== Protein TIC (C04G6.4) in Caenorhabditis elegans [Q17636] ==

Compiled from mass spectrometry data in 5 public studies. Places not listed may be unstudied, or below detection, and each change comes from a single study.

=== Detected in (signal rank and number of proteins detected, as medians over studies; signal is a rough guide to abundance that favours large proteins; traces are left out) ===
• young adult	no. 2300 of 5200 (2 studies, 2200 to 2400)
• whole organism	no. 2700 of 5200 (2 studies, 2600 to 2900)

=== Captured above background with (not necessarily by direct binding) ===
• Sip1 pull-down vs pre-immune serum control, at 37 °C, in antiserum co-immunoprecipitations from lysate of mixed-stage Caenorhabditis elegans worms: quantified only in Sip1 37 °C (n=3)
• Hsp16.2 pull-down vs pre-immune serum control, at 37 °C, in antiserum co-immunoprecipitations from lysate of mixed-stage Caenorhabditis elegans worms: quantified only in Hsp16.2 37 °C (n=3)